== At4g14310 (KIN14B-interacting protein At4g14310) in Arabidopsis thaliana ==

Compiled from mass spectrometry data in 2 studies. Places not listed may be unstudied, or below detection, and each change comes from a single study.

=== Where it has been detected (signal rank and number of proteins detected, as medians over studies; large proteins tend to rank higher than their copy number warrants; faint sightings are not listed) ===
- seedling  rank 3100 of 5800 (1 study)

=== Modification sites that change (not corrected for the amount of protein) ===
- S101 phosphorylation (F4JUQ2): phosphate vs phosphate-starved, in Arabidopsis thaliana suspension cell cultures: 2.2x higher (n=4)
- S103 phosphorylation (F4JUQ2): phosphate vs phosphate-starved, in Arabidopsis thaliana suspension cell cultures: 14x higher (n=4)
- S103 phosphorylation (F4JUQ2): phosphate vs phosphite, in Arabidopsis thaliana suspension cell cultures: 7.5x higher (n=3)